== Rattus norvegicus Map3k2 mitogen-activated protein kinase kinase kinase ==

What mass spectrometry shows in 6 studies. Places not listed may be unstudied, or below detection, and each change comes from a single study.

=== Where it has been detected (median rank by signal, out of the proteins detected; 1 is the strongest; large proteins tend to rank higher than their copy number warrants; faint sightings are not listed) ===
* PC12 cells; no. 2300 of 3900 (1 study)
* NR8383 cells; no. 3000 of 6000 (1 study)
* liver; no. 3200 of 5300 (2 studies, 1800 to 4700)
* neurointermediate lobe of pituitary; no. 4700 of 6800 (1 study)
* INS-1E cells; no. 6200 of 10000 (1 study)

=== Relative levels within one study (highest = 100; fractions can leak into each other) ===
* fractions of INS-1E cells: cytoplasm 100, whole 29, membranes 5

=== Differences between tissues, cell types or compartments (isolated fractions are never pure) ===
* Rattus norvegicus INS-1E cells; cytoplasm vs total lysate: 2.6× higher (n=3)